**CHLRE_17g743897v5 – thioredoxin-dependent peroxiredoxin, Chlamydomonas reinhardtii**

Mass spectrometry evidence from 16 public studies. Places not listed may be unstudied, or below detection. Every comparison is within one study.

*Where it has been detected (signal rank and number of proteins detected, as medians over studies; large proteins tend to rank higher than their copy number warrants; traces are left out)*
* cultured cells: no. 720 of 2400 (14 studies, middle half 540 to 910)

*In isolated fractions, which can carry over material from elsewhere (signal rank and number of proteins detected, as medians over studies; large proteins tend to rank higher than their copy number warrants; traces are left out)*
* cultured cells, mitochondria: no. 78 of 600 (1 study)
* cultured cells, thylakoid membranes: no. 240 of 1300 (1 study)
* cultured cells, thylakoids: no. 620 of 2200 (1 study)

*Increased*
* very low CO2 (24 h) vs high CO2, in wild type — Chlamydomonas reinhardtii CC-4349 cells grown photoautotrophically — 1.8x (n=6)
* very low CO2 (24 h) vs high CO2, in CP12 deletion mutant — Chlamydomonas reinhardtii CC-4349 cells grown photoautotrophically — 1.7x (n=6)